Surface-biotinylated proteins of wild-type immortalized mouse embryonic fibroblasts (1 to 229 of 1375)

Fibroblasts were taken from wild-type mouse embryos and immortalized with SV40 large T antigen. Proteins on the outer surface of live cells were tagged at 4 °C with a biotin reagent that does not cross membranes and can be cleaved. The tagged proteins were then captured on NeutrAvidin beads and identified by label-free spectral counting. These cells are the wild-type reference for studying Nek1, a serine/threonine kinase whose loss-of-function mutations cause a lethal skeletal disorder and raise ALS risk.

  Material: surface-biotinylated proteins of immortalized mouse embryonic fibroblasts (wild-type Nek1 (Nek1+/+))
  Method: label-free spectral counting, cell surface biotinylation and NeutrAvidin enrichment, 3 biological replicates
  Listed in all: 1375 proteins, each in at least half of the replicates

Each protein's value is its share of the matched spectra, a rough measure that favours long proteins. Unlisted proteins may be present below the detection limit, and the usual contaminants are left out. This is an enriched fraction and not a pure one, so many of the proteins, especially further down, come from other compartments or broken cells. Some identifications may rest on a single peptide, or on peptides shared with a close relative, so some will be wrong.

rank	symbol	protein name	amount (%)	found in	usual location
1	Actb	Actin, cytoplasmic 1	7	3/3	cytoplasm and cytoskeleton
2	Ahnak	AHNAK nucleoprotein (desmoyokin)	6.7	3/3	
3	Myh9	Myosin-9	5.6	3/3	cytoplasm and cytoskeleton
4	Plec	Plectin	5.1	3/3	cytoplasm and cytoskeleton
5	Vim	Vimentin	3.3	3/3	cytoplasm and cytoskeleton
6	Flna	Filamin-A	2	3/3	cytoplasm and cell cortex
7	Eef1a1	Elongation factor 1-alpha 1	1.5	3/3	cytoplasm and nucleus
8	Hspa8	Heat shock cognate 71 kDa protein	0.88	3/3	cytoplasm and melanosome
9	Col1a1	Collagen alpha-1(I) chain	0.87	3/3	secreted and extracellular space
10	Eef2	Elongation factor 2	0.86	3/3	cytoplasm and nucleus
11	Tln1	Talin-1	0.8	3/3	cell projection and ruffle membrane
12	Hspa5	Endoplasmic reticulum chaperone BiP	0.73	3/3	endoplasmic reticulum and melanosome
13	Hsp90ab1	Heat shock protein HSP 90-beta	0.71	3/3	cytoplasm and melanosome
14	Myh10	Myosin-10	0.65	3/3	cell projection and lamellipodium
15	Fasn	Fatty acid synthase	0.58	3/3	cytoplasm and melanosome
16	Ahnak2	AHNAK nucleoprotein 2	0.58	3/3	
17	Acta2	Actin, aortic smooth muscle	0.56	3/3	cytoplasm and cytoskeleton
18	Sptan1	Spectrin alpha chain, non-erythrocytic 1	0.54	3/3	cytoplasm and cytoskeleton
19	Flnb	Filamin-B	0.5	3/3	cytoplasm and cell cortex
20	Serpinh1	Serpin H1	0.5	3/3	endoplasmic reticulum
21	Pkm	Pyruvate kinase PKM	0.5	3/3	cytoplasm and nucleus
22	Phgdh	D-3-phosphoglycerate dehydrogenase	0.5	3/3	
23	Cct2	T-complex protein 1 subunit beta	0.48	3/3	cytoplasm
24	Tuba1a	Tubulin alpha-1A chain	0.45	3/3	cytoplasm and cytoskeleton
25	Gapdh	Glyceraldehyde-3-phosphate dehydrogenase	0.45	3/3	cytoplasm and cytosol
26	Sptbn1	Spectrin beta chain, non-erythrocytic 1	0.43	3/3	cytoplasm and cytoskeleton
27	H2ac7	Histone H2A type 1-D	0.42	3/3	nucleus and chromosome
28	H1-3	Histone H1.3	0.42	3/3	nucleus and chromosome
29	Hspd1	60 kDa heat shock protein, mitochondrial	0.42	3/3	mitochondrion
30	Myl6	Myosin light polypeptide 6	0.42	3/3	
31	Fn1	Fibronectin	0.41	3/3	secreted and extracellular space
32	Atp5f1a	ATP synthase F(1) complex subunit alpha, mitochondrial	0.4	3/3	mitochondrion and cell membrane
33	Actn4	Alpha-actinin-4	0.39	3/3	nucleus and cytoplasm
34	Hsp90b1	Endoplasmin	0.39	3/3	endoplasmic reticulum and sarcoplasmic reticulum lumen
35	Tubb3	Tubulin beta-3 chain	0.37	3/3	cytoplasm and cytoskeleton
36	Lmna	Prelamin-A/C	0.35	3/3	nucleus and nucleoplasm
37	Atp5f1b	ATP synthase F(1) complex catalytic subunit beta, mitochondrial	0.34	3/3	mitochondrion
38	Hspa9	Stress-70 protein, mitochondrial	0.32	3/3	mitochondrion and nucleus
39	Col1a2	Collagen alpha-2(I) chain	0.32	3/3	secreted and extracellular space
40	Ncl	Nucleolin	0.32	3/3	nucleus and nucleolus
41	Actn1	Alpha-actinin-1	0.3	3/3	cytoplasm and cytoskeleton
42	Npm1	Nucleophosmin	0.3	3/3	nucleus and nucleolus
43	Myof	Myoferlin	0.3	3/3	cell membrane and nucleus
44	Rps3	Small ribosomal subunit protein uS3	0.3	3/3	cytoplasm and nucleus
45	Cct3	T-complex protein 1 subunit gamma	0.3	3/3	cytoplasm
46	Cct8	T-complex protein 1 subunit theta	0.3	3/3	cytoplasm and cytoskeleton
47	Dync1h1	Cytoplasmic dynein 1 heavy chain 1	0.29	3/3	cytoplasm and cytoskeleton
48	Eef1g	Elongation factor 1-gamma	0.27	3/3	
49	Cald1	Caldesmon 1	0.27	3/3	
50	Acly	ATP-citrate synthase	0.26	3/3	cytoplasm and cytosol
51	H2bc12	Histone H2B type 1-K	0.25	3/3	nucleus and chromosome
52	Tcp1	T-complex protein 1 subunit alpha	0.25	3/3	cytoplasm and cytosol
53	Prdx1	Peroxiredoxin-1	0.25	3/3	cytoplasm
54	Nes	Nestin	0.25	3/3	
55	Myo1c	Unconventional myosin-Ic	0.25	3/3	cytoplasm and nucleus
56	H3c1	Histone H3.1	0.24	3/3	nucleus and chromosome
57	Iqgap1	Ras GTPase-activating-like protein IQGAP1	0.24	3/3	cell membrane and nucleus
58	Pdia3	Protein disulfide-isomerase A3	0.23	3/3	endoplasmic reticulum and melanosome
59	Utrn	Utrophin	0.22	3/3	
60	Gcn1	Stalled ribosome sensor GCN1	0.21	3/3	cytoplasm
61	Hsp90aa1	Heat shock protein HSP 90-alpha	0.21	3/3	nucleus and cytoplasm
62	Myl6b	Myosin light chain 6B	0.2	3/3	
63	Tubb5	Tubulin beta-5 chain	0.2	3/3	cytoplasm and cytoskeleton
64	Anxa2	Annexin A2	0.2	3/3	secreted and extracellular space
65	Msn	Moesin	0.2	3/3	cell membrane and cytoplasm
66	Cct4	T-complex protein 1 subunit delta	0.19	3/3	cytoplasm and melanosome
67	Slc25a3	Solute carrier family 25 member 3	0.19	3/3	mitochondrion
68	Rps8	Small ribosomal subunit protein eS8	0.18	3/3	cytoplasm and membrane
69	Myl12b	Myosin regulatory light chain 12B	0.18	3/3	
70	Hsph1	Heat shock protein 105 kDa	0.18	3/3	cytoplasm and nucleus
71	Eno1	Alpha-enolase	0.18	3/3	cytoplasm and cell membrane
72	Slc25a5	ADP/ATP translocase 2	0.18	3/3	mitochondrion and membrane
73	Stip1	Stress-induced-phosphoprotein 1	0.17	3/3	cytoplasm and nucleus
74	Ptbp1	Polypyrimidine tract-binding protein 1	0.17	3/3	nucleus
75	Pfn1	Profilin-1	0.17	3/3	cytoplasm and cytoskeleton
76	Rpl7a	Large ribosomal subunit protein eL8	0.17	3/3	cytoplasm
77	Vars1	Valine--tRNA ligase	0.17	3/3	
78	Vcp	Transitional endoplasmic reticulum ATPase	0.17	3/3	cytoplasm and cytosol
79	Lars1	Leucine--tRNA ligase, cytoplasmic	0.17	3/3	cytoplasm
80	Hspa2	Heat shock-related 70 kDa protein 2	0.17	3/3	cytoplasm and cytoskeleton
81	Cfl1	Cofilin-1	0.17	3/3	nucleus and cytoplasm
82	Rpl18	Large ribosomal subunit protein eL18	0.17	3/3	cytoplasm and cytosol
83	Gsn	Gelsolin	0.16	3/3	cytoplasm and cytoskeleton
84	Uba1	Ubiquitin-like modifier-activating enzyme 1	0.16	3/3	cytoplasm and mitochondrion
85	Tubb2b	Tubulin beta-2B chain	0.16	3/3	cytoplasm and cytoskeleton
86	Rpl13a	Large ribosomal subunit protein uL13	0.16	3/3	cytoplasm
87	Cltc	Clathrin heavy chain 1	0.15	3/3	cytoplasmic vesicle membrane and membrane
88	Kpna2	Importin subunit alpha-1	0.15	3/3	cytoplasm and nucleus
89	Rps14	Small ribosomal subunit protein uS11	0.15	3/3	cytoplasm and nucleus
90	Phb1	Prohibitin 1	0.15	3/3	mitochondrion and nucleus
91	Actbl2	Beta-actin-like protein 2	0.15	2/3	cytoplasm and cytoskeleton
92	Rps2	Small ribosomal subunit protein uS5	0.15	3/3	cytoplasm and nucleus
93	Ddx5	Probable ATP-dependent RNA helicase DDX5	0.15	3/3	nucleus and nucleolus
94	Ugdh	UDP-glucose 6-dehydrogenase	0.14	3/3	
95	Cct6a	T-complex protein 1 subunit zeta	0.14	3/3	cytoplasm
96	Cct5	T-complex protein 1 subunit epsilon	0.14	3/3	cytoplasm and cytoskeleton
97	Rps16	Small ribosomal subunit protein uS9	0.14	3/3	cytoplasm and nucleus
98	Itgb1	Integrin beta-1	0.14	3/3	cell membrane and cell projection
99	Rps4x	Small ribosomal subunit protein eS4	0.14	3/3	cytoplasm and nucleus
100	Copa	Coatomer subunit alpha	0.13	3/3	cytoplasm and Golgi
101	Rplp0	Large ribosomal subunit protein uL10	0.13	3/3	nucleus and cytoplasm
102	Eef1d	Elongation factor 1-delta	0.13	3/3	nucleus
103	Immt	MICOS complex subunit Mic60	0.13	3/3	mitochondrion
104	Mcm3	DNA replication licensing factor MCM3	0.13	3/3	nucleus and chromosome
105	Cd109	CD109 antigen	0.13	3/3	cell membrane
106	Slc25a4	ADP/ATP translocase 1	0.13	3/3	mitochondrion and membrane
107	Rpl12	Large ribosomal subunit protein uL11	0.12	3/3	cytoplasm
108	Hspa1b	Heat shock 70 kDa protein 1B	0.12	3/3	cytoplasm and cytoskeleton
109	Rpl14	Large ribosomal subunit protein eL14	0.12	3/3	cytoplasm
110	Lrrc59	Leucine-rich repeat-containing protein 59	0.12	3/3	microsome membrane and endoplasmic reticulum
111	Vcl	Vinculin	0.12	3/3	cell membrane and cell junction
112	Mcm5	DNA replication licensing factor MCM5	0.12	3/3	nucleus and chromosome
113	D1Pas1	Putative ATP-dependent RNA helicase Pl10	0.12	3/3	
114	P4hb	Protein disulfide-isomerase	0.12	3/3	endoplasmic reticulum and melanosome
115	Pabpc1	Polyadenylate-binding protein 1	0.12	3/3	cytoplasm and stress granule
116	Ctnna1	Catenin alpha-1	0.12	3/3	cytoplasm and cytoskeleton
117	H1-5	Histone H1.5	0.12	3/3	nucleus and chromosome
118	Ina	Alpha-internexin	0.12	3/3	
119	Esyt1	Extended synaptotagmin-1	0.11	3/3	endoplasmic reticulum and cell membrane
120	Ahcy	Adenosylhomocysteinase	0.11	3/3	cytoplasm and melanosome
121	Myo5a	Unconventional myosin-Va	0.11	3/3	
122	Eif3a	Eukaryotic translation initiation factor 3 subunit A	0.11	3/3	cytoplasm and cytoskeleton
123	Coro1c	Coronin-1C	0.11	3/3	cell membrane and cell projection
124	Phb2	Prohibitin-2	0.11	3/3	mitochondrion and cytoplasm
125	Gart	Trifunctional purine biosynthetic protein adenosine-3	0.11	3/3	
126	Atp1a1	Sodium/potassium-transporting ATPase subunit alpha-1	0.11	3/3	cell membrane and basolateral cell membrane
127	Hspa4	Heat shock 70 kDa protein 4	0.11	3/3	cytoplasm
128	Septin2	Septin-2	0.1	3/3	cytoplasm and cytoskeleton
129	Cand1	Cullin-associated NEDD8-dissociated protein 1	0.1	3/3	cytoplasm and nucleus
130	H1-4	Histone H1.4	0.1	3/3	nucleus and chromosome
131	Acaca	Acetyl-CoA carboxylase 1	0.1	3/3	cytoplasm and cytosol
132	Tmpo	Lamina-associated polypeptide 2, isoforms beta/delta/epsilon/gamma	0.1	3/3	nucleus and chromosome
133	Hnrnpf	Heterogeneous nuclear ribonucleoprotein F	0.1	3/3	nucleus and nucleoplasm
134	Tfrc	Transferrin receptor protein 1	0.1	3/3	cell membrane and melanosome
135	Mcm2	DNA replication licensing factor MCM2	0.1	3/3	nucleus and chromosome
136	Vcam1	Vascular cell adhesion protein 1	0.1	3/3	cell membrane and secreted
137	Eprs1	Bifunctional glutamate/proline--tRNA ligase	0.1	3/3	cytoplasm and cytosol
138	Pdlim1	PDZ and LIM domain protein 1	0.1	3/3	cytoplasm and cytoskeleton
139	Ipo5	Importin-5	0.099	3/3	cytoplasm and nucleus
140	Ppib	Peptidyl-prolyl cis-trans isomerase B	0.098	3/3	endoplasmic reticulum and melanosome
141	Rtn4	Reticulon-4	0.098	3/3	endoplasmic reticulum and cell membrane
142	Rpl4	Large ribosomal subunit protein uL4	0.098	3/3	cytoplasm
143	H4c1	Histone H4	0.098	3/3	nucleus and chromosome
144	Mtap	S-methyl-5'-thioadenosine phosphorylase	0.097	3/3	cytoplasm and nucleus
145	Snd1	Staphylococcal nuclease domain-containing protein 1	0.097	3/3	cytoplasm and nucleus
146	Anxa1	Annexin A1	0.096	3/3	nucleus and cytoplasm
147	Cct7	T-complex protein 1 subunit eta	0.095	3/3	cytoplasm
148	Gmps	GMP synthase [glutamine-hydrolyzing]	0.094	3/3	cytoplasm and cytosol
149	Tpi1	Triosephosphate isomerase	0.094	3/3	cytoplasm
150	Mcm7	DNA replication licensing factor MCM7	0.094	3/3	nucleus and chromosome
151	Rpl3	Large ribosomal subunit protein uL3	0.092	3/3	nucleus and nucleolus
152	Cspg4	Chondroitin sulfate proteoglycan 4	0.092	3/3	cell membrane and apical cell membrane
153	Srrm2	Serine/arginine repetitive matrix protein 2	0.092	3/3	nucleus
154	Rps20	Small ribosomal subunit protein uS10	0.091	3/3	cytoplasm
155	Cyb5r3	NADH-cytochrome b5 reductase 3	0.09	3/3	endoplasmic reticulum and mitochondrion
156	Aldoa	Fructose-bisphosphate aldolase A	0.09	3/3	cytoplasm and myofibril
157	Copg1	Coatomer subunit gamma-1	0.089	3/3	cytoplasm and cytosol
158	Rps7	Small ribosomal subunit protein eS7	0.088	3/3	cytoplasm and cytoskeleton
159	Hadha	Trifunctional enzyme subunit alpha, mitochondrial	0.088	3/3	mitochondrion
160	Kpnb1	Importin subunit beta-1	0.088	3/3	cytoplasm and nucleus
161	Psmc3	26S proteasome regulatory subunit 6A	0.088	3/3	cytoplasm and nucleus
162	Col6a3	Collagen, type VI, alpha 3	0.088	3/3	
163	Septin11	Septin-11	0.087	3/3	cytoplasm and cytoskeleton
164	Syncrip	Heterogeneous nuclear ribonucleoprotein Q	0.086	3/3	nucleus and nucleoplasm
165	Ckap5	Cytoskeleton-associated protein 5	0.086	3/3	cytoplasm and cytoskeleton
166	Ubap2l	Ubiquitin-associated protein 2-like	0.086	3/3	nucleus and chromosome
167	Idh3b	Isocitrate dehydrogenase	0.085	3/3	
168	Cfl2	Cofilin-2	0.085	3/3	nucleus and cytoplasm
169	Rpsa	Small ribosomal subunit protein uS2	0.084	3/3	cell membrane and cytoplasm
170	Pa2g4	Proliferation-associated protein 2G4	0.084	3/3	cytoplasm and nucleus
171	Mcm4	DNA replication licensing factor MCM4	0.084	3/3	nucleus and chromosome
172	Gars1	Glycine--tRNA ligase	0.083	3/3	cytoplasm and mitochondrion
173	Rpl13	Large ribosomal subunit protein eL13	0.083	3/3	cytoplasm
174	Pdxdc1	Pyridoxal-dependent decarboxylase domain-containing protein 1	0.082	3/3	
175	Copb1	Coatomer subunit beta	0.081	3/3	cytoplasm and Golgi
176	Rps17	Small ribosomal subunit protein eS17	0.081	3/3	cytoplasm and nucleus
177	Rpl23	Large ribosomal subunit protein uL14	0.081	3/3	cytoplasm
178	Hyou1	Hypoxia up-regulated protein 1	0.08	3/3	endoplasmic reticulum
179	Nedd4	E3 ubiquitin-protein ligase NEDD4	0.079	3/3	cytoplasm and nucleus
180	Puf60	Poly(U)-binding-splicing factor PUF60	0.079	3/3	nucleus
181	Vat1	Synaptic vesicle membrane protein VAT-1 homolog	0.079	3/3	cytoplasm and mitochondrion
182	Dctn2	Dynactin subunit 2	0.079	3/3	cytoplasm and cytoskeleton
183	Cad	Multifunctional protein CAD	0.078	3/3	cytoplasm and nucleus
184	Acaa1a	3-ketoacyl-CoA thiolase A, peroxisomal	0.078	3/3	peroxisome
185	Gpd2	Glycerol-3-phosphate dehydrogenase, mitochondrial	0.077	3/3	mitochondrion
186	Aars1	Alanine--tRNA ligase, cytoplasmic	0.077	3/3	cytoplasm and nucleus
187	Impdh2	Inosine-5'-monophosphate dehydrogenase 2	0.077	3/3	cytoplasm and nucleus
188	Trim28	Transcription intermediary factor 1-beta	0.077	3/3	nucleus
189	Serbp1	SERPINE1 mRNA-binding protein 1	0.076	3/3	cytoplasm and nucleus
190	Fscn1	Fascin	0.076	3/3	cytoplasm and cytosol
191	Nono	Non-POU domain-containing octamer-binding protein	0.075	3/3	nucleus and nucleolus
192	Rrbp1	Ribosome-binding protein 1	0.075	3/3	endoplasmic reticulum
193	Ap2b1	AP-2 complex subunit beta	0.075	3/3	cell membrane and membrane
194	Eftud2	116 kDa U5 small nuclear ribonucleoprotein component	0.073	3/3	nucleus
195	Lgals1	Galectin-1	0.073	3/3	secreted and extracellular space
196	Map4	Microtubule-associated protein 4	0.073	3/3	cytoplasm and cytoskeleton
197	Rps9	Small ribosomal subunit protein uS4	0.073	3/3	cytoplasm and nucleus
198	Rps27a	Ubiquitin-ribosomal protein eS31 fusion protein	0.072	3/3	cytoplasm and nucleus
199	Sars1	Serine--tRNA ligase, cytoplasmic	0.072	3/3	cytoplasm and nucleus
200	Rars1	Arginine--tRNA ligase, cytoplasmic	0.072	3/3	cytoplasm and cytosol
201	Prpf8	Pre-mRNA-processing-splicing factor 8	0.071	3/3	nucleus
202	Mdh2	Malate dehydrogenase, mitochondrial	0.071	3/3	mitochondrion
203	Cacybp	Calcyclin-binding protein	0.071	3/3	nucleus and cytoplasm
204	Atp2a2	Sarcoplasmic/endoplasmic reticulum calcium ATPase 2	0.071	3/3	endoplasmic reticulum and sarcoplasmic reticulum membrane
205	Rps15a	Small ribosomal subunit protein uS8	0.071	3/3	cytoplasm and nucleus
206	Hnrnpk	Heterogeneous nuclear ribonucleoprotein K	0.071	3/3	cytoplasm and nucleus
207	Rpl7	Large ribosomal subunit protein uL30	0.071	3/3	cytoplasm
208	Macf1	Microtubule-actin cross-linking factor 1, isoforms 1/2/3/4	0.07	3/3	cytoplasm and cytoskeleton
209	Rps3a	Small ribosomal subunit protein eS1	0.07	3/3	cytoplasm and nucleus
210	Rps25	Small ribosomal subunit protein eS25	0.07	3/3	cytoplasm
211	Khsrp	Far upstream element-binding protein 2	0.069	3/3	nucleus and cytoplasm
212	Rps6	Small ribosomal subunit protein eS6	0.069	3/3	cytoplasm and nucleus
213	Prdx2	Peroxiredoxin-2	0.069	3/3	cytoplasm
214	Ddx21	Nucleolar RNA helicase 2	0.069	3/3	nucleus and nucleolus
215	Hnrnph1	Heterogeneous nuclear ribonucleoprotein H	0.069	3/3	nucleus and nucleoplasm
216	Esyt2	Extended synaptotagmin-2	0.069	3/3	cell membrane and endoplasmic reticulum
217	Pdia4	Protein disulfide-isomerase A4	0.068	3/3	endoplasmic reticulum and melanosome
218	Cct6b	T-complex protein 1 subunit zeta-2	0.067	3/3	cytoplasm
219	Dhx15	ATP-dependent RNA helicase DHX15	0.067	3/3	nucleus and nucleolus
220	Tkt	Transketolase	0.067	3/3	
221	Eif4a2	Eukaryotic initiation factor 4A-II	0.067	3/3	
222	Psmc2	26S proteasome regulatory subunit 7	0.067	3/3	cytoplasm
223	Pdia6	Protein disulfide-isomerase A6	0.067	3/3	endoplasmic reticulum and cell membrane
224	Srsf1	Serine/arginine-rich splicing factor 1	0.067	3/3	cytoplasm and nucleus
225	Ehd1	EH domain-containing protein 1	0.066	3/3	recycling endosome membrane and early endosome membrane
226	Rpn1	Dolichyl-diphosphooligosaccharide--protein glycosyltransferase subunit 1	0.066	3/3	endoplasmic reticulum
227	Rps13	Small ribosomal subunit protein uS15	0.066	3/3	cytoplasm and nucleus
228	Rpl6	Large ribosomal subunit protein eL6	0.065	3/3	cytoplasm and cytosol
229	Canx	Calnexin	0.065	3/3	endoplasmic reticulum and mitochondrion

Cytoskeletal and membrane-anchoring proteins lead the list: actin, AHNAK, non-muscle myosin-9, plectin, vimentin, filamins and talin. Abundant intracellular proteins such as chaperones, elongation factors, histones and mitochondrial ATP synthase subunits are also prominent, so capture on the beads alone does not show that a protein sits at the cell surface. Smooth muscle actin is also detected, consistent with myofibroblast-like cells among embryo-derived fibroblasts. Values are each protein's share of all spectra in the sample, not absolute amounts.